== CELE_Y41D4B.11 DUF1014-domain-containing protein in Caenorhabditis elegans ==

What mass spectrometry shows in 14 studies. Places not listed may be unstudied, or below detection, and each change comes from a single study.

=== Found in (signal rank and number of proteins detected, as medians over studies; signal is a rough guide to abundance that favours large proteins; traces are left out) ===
* gonad; #760 of 2500 (1 study)
* young adult; #1600 of 5200 (2 studies, 1100 to 2100)
* whole animal; #2100 of 5000 (3 studies, 1900 to 2600)
* whole organism; #2200 of 4500 (3 studies, 1600 to 3600)
* whole body; #2500 of 5100 (3 studies, 980 to 3300)

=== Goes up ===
* whole adult Caenorhabditis elegans worms fed E. coli HT115; tif-1A RNAi vs control RNAi at adult day 12: 1.9× (n=5)
* whole adult Caenorhabditis elegans worms fed E. coli HT115; ncl-1 RNAi vs control RNAi at adult day 6: 2× (n=5)
* whole adult Caenorhabditis elegans worms fed E. coli HT115; ncl-1 RNAi vs control RNAi at adult day 12: 2.8× (n=5)

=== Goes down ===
* insoluble protein aggregates from Caenorhabditis elegans; day 6 vs day 0, wild type: quantified only in wt D0 (n=3)
* whole adult C. elegans worms; day 15 vs day 1 of adulthood, wild type: 2.2× (n=4)
* whole adult Caenorhabditis elegans worms fed E. coli HT115; adult day 12 vs adult day 2, both control RNAi: 3× (n=5)

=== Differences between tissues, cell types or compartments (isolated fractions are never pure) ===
* Caenorhabditis elegans; gonad vs intestine, tissue pooled from five worms: 7.7× higher (n=4)